## Dmel\CG11594, FGGY carbohydrate kinase domain-containing protein in Drosophila melanogaster [Q9VZJ8]

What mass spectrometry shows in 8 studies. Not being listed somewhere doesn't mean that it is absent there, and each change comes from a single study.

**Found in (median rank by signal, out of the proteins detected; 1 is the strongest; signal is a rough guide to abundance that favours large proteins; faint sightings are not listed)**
whole body; no. 650 of 4300 (2 studies, 610 to 700)
prepupa; no. 1300 of 6900 (1 study)
head; no. 1200 of 5300 (3 studies, 870 to 1800)
larva; no. 1600 of 5100 (2 studies)
testis; no. 2800 of 5700 (1 study)

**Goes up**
dissected guts of adult male Drosophila melanogaster | P. entomophila infection (6 h) vs uninfected | 1.7-fold (n=5)
dissected guts of adult male Drosophila melanogaster | P. entomophila infection (16 h) vs uninfected | 1.8-fold (n=5)

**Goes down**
fat body of third instar Drosophila melanogaster larvae | POLγ exonuclease-deficient mtDNA mutator vs tamas wild-type control | 1.9-fold (n=4)
whole third instar Drosophila melanogaster larvae | POLγ exonuclease-deficient mtDNA mutator vs tamas wild-type control | 1.9-fold (n=4)